**Saccharomyces cerevisiae HIR3 – Histone transcription regulator 3**

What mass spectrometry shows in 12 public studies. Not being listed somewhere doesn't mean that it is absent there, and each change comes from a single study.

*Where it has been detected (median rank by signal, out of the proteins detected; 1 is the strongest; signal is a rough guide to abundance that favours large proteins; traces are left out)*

- cultured cells — rank 2400 of 4000 (6 studies, 470 to 2600)

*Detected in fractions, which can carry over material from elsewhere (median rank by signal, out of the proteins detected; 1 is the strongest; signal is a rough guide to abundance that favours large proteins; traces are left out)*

- cultured cells, chromatin — rank 560 of 4300 (2 studies, 220 to 890)
- cultured cells, nucleus — rank 510 of 3400 (1 study)

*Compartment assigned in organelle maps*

- nucleus — yeast cells

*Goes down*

- Saccharomyces cerevisiae chemostat cultures at dilution rate 0.2 per hour | nitrogen limitation (C/N 50) vs carbon limitation | 1.4-fold (n=2)
- chromatin fraction of alpha-factor G1-arrested Saccharomyces cerevisiae cells | Zeocin vs untreated, in wild-type cells | 1.7-fold (n=3)

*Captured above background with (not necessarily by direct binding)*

- anti-HA pull-downs from Saccharomyces cerevisiae cell lysates | HA-PUB1 WT pull-down vs background control pull-down | 3.6-fold (n=5)